Bos taurus SNRPD1 Small nuclear ribonucleoprotein Sm D1

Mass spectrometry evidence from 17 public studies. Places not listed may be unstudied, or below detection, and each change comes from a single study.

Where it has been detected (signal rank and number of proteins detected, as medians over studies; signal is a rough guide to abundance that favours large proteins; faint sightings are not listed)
peripheral blood lymphocytes: rank 320 of 1900 (1 study)
liver: rank 240 of 720 (1 study)
cumulus cells: rank 540 of 2100 (1 study)
myoblasts: rank 910 of 4800 (1 study)
soft palate epithelial cells (Bos taurus with Foot-and-mouth disease virus): rank 690 of 2400 (1 study)
blastocyst: rank 660 of 2200 (2 studies, 640 to 680)
sperm: rank 730 of 2100 (2 studies, 540 to 920)
submandibular gland: rank 1200 of 3100 (1 study)
anterior pituitary: rank 1300 of 3800 (1 study)
endometrial epithelial cells: rank 1100 of 1700 (1 study)
MDBK cells: rank 1500 of 3100 (1 study)
rumen epithelium: rank 1500 of 3000 (1 study)
MDBK cells (Bos taurus with Caprine alphaherpesvirus 1): rank 1600 of 3100 (1 study)
granulosa cells: rank 2100 of 4100 (1 study)
kidney: rank 2500 of 5200 (1 study)

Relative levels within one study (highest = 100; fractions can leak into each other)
endometrium decellularized extracellular matrix 100, ovarian cortex decellularized extracellular matrix 43, ovarian medulla decellularized extracellular matrix 41, oviduct decellularized extracellular matrix 37

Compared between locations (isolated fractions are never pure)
endometrium vs oviduct — Bos taurus decellularized extracellular matrix — 2.3x higher (n=10)